# Myo61F, Unconventional myosin IC in Drosophila melanogaster [Q23979]

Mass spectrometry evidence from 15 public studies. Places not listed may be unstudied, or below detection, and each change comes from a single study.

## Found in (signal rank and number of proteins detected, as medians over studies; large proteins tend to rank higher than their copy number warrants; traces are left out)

midgut  rank 44 of 1400 (3 studies, 8 to 44)
S2R+ cells  rank 270 of 4200 (1 study)
larva  rank 570 of 5100 (2 studies, 470 to 660)
prepupa  rank 870 of 6900 (1 study)
trachea  rank 450 of 700 (1 study)
whole body  rank 1100 of 3100 (3 studies, 680 to 1100)
testis  rank 2400 of 5700 (1 study)

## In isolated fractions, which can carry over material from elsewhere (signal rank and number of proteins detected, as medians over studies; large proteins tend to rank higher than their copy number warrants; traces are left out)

Kc167 cells, nucleus  rank 190 of 3600 (1 study)
L2-4 cells, soluble nuclear extract  rank 540 of 3800 (1 study)
L2-4 cells, chromatin  rank 880 of 3400 (1 study)
S2 cells, lipid droplets  rank 1100 of 4100 (1 study)
L2-4 cells, membranes  rank 1100 of 3900 (1 study)

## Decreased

dissected guts of adult female Drosophila melanogaster; P. entomophila infection (16 h) vs uninfected: 1.7x (n=5)
Drosophila S2R+ cells; Fl(2)d knockdown vs lacZ control knockdown: 1.6x (n=4)

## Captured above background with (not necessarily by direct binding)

anti-GFP pull-downs from salivary glands of third instar Drosophila melanogaster larvae; MIM-Emerald pull-down vs yw control pull-down: 3.5x (n=4)